dihydrolipoyllysine-residue succinyltransferase (CAMPLR22A2D_LOCUS339) in Triticum aestivum [A0A1D5UVY4]

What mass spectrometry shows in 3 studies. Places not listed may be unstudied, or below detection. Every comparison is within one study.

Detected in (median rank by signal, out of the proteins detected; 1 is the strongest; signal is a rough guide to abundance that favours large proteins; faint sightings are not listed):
- root	no. 290 of 6100 (1 study)
- leaf	no. 540 of 4100 (1 study)
- yeast bread (Triticum aestivum with Saccharomyces cerevisiae)	no. 600 of 1400 (1 study)
- sourdough (microbial community with Triticum aestivum)	no. 1100 of 2500 (1 study)